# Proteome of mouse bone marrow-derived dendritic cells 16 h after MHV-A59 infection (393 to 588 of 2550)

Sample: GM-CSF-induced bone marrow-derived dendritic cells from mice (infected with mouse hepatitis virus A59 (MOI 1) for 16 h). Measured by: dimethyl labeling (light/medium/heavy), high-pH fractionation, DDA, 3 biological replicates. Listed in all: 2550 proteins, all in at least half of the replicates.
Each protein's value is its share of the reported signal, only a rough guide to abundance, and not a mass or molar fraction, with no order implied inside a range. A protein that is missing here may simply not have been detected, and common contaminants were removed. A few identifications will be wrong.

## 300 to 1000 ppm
  Acaa2
  Acat1
  Actc1/Acta1
  Akr1b1
  Aldh1b1
  Aldoc
  Anxa7
  Ap2a2
  Ap2b1
  Ap2m1
  Arl6ip5
  Arl8b
  Asah1
  Atp1b3
  Atp5f1e
  Atp5me
  Atp6v0d2
  Atp6v1d
  Atp6v1h
  B2m
  Bcat2
  Blvra
  Cct5
  Cd63
  Clec10a
  Cmpk1
  Copb2
  Creg1
  Ddx39b
  Diaph1
  Dlat
  Echs1
  Ehd4
  Erap1
  Esyt2
  Fdps
  Fermt3
  Gla
  Gls
  Gnb2/Gnb4
  Gng12
  Got1
  Gvin1
  H1-0
  H2-K1
  Hexa
  Hnrnpab
  Hnrnpc
  Hnrnpd
  Hnrnpf
  Hsd17b11
  Lamp2
  Lap3
  Lsp1
  Myl12b/Myl9
  Naaa
  Naga
  Ncf2
  Niban2
  Nmes1
  Nono
  Npc1
  Pcbp1
  Pcnp
  Pdcd6ip
  Pgam2
  Phgdh
  Pitpna
  Plgrkt
  Pon3
  Por
  Ppp2r1a
  Prdx3
  Psma2
  Psma3
  Psma4
  Psma5
  Psma6
  Ptpn1
  Rab1b
  Rhog
  Rnf213
  Rpl10/Rpl10l
  Rpl23
  Rpl27a
  Rpl29
  Rpl32
  Rpl34
  Rpl35a
  Rpl9
  Rps12
  Rps15
  Rps15a
  Rps16
  Rps7
  S100a6
  Sdf2l1
  Sdhb
  Sec61a1/Sec61a2
  Septin2
  Sfxn3
  Spcs2
  Srsf1
  Tmsb10
  Uap1l1
  Ufd1
  Ugt1a7
  Vapa
  Vdac3
  Vps35
  Vta1
  Vwa5a
  Ywhaq

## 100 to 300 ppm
  Acads
  Acot9/Acot10
  Acsl4
  Alox5ap
  Anxa11
  Arg1
  Atp5mf
  Cd44
  Chmp4b
  Colgalt1
  Ctsl
  Cyrib
  Ddx3x/D1Pas1
  Dhx9
  Dnm2
  Dock2
  Elavl1
  Ephx1
  Erlin2
  Erp44
  Fabp4
  Fcgr2
  Gda
  Ggh
  Hint1
  Hk2
  Hk3
  Hmgcl
  Hmox2
  Kctd12
  Lman1
  Man2b2
  Mcmbp
  Mrc1
  Mtpn
  Myo1g
  Nap1l1
  Nceh1
  Ncf1
  Ndufs1
  Nucb1
  Pacsin2
  Plbd1
  Pld1
  Pld3
  Plek
  Ppt1
  Psmb6
  Psmc2
  Ptbp3
  Ptgr1
  Pyhin1
  Rab10
  Ranbp1
  Rars1
  Rpn2
  Rps10
  Rps21
  Rps24
  Rps28
  Sec11a
  Septin7
  Septin9
  Sh3bgrl
  Slc25a11
  Slc25a12
  Snx3
  Sri
  St13
  Stip1
  Strap
  Sucla2
  Syncrip
  Tardbp
  Tecr
  Tmed9
  Tomm40
  Tpp1
  Tubb5
  Txndc5
  Uqcrfs1
  Uqcrq
  Vasp